Cricetulus griseus I79_019087 EH domain-containing protein 1

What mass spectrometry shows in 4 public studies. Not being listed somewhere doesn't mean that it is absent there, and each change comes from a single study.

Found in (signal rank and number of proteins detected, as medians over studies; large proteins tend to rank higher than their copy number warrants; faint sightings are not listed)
  CHO-K1 cells — #840 of 4400 (3 studies, 830 to 1600)
  CHO-K1GS cells — #1300 of 4700 (1 study)

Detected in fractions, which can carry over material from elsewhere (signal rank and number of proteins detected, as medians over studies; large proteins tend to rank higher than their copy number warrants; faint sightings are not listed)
  CHO cells, subcellular fractions pooled — #700 of 4600 (1 study)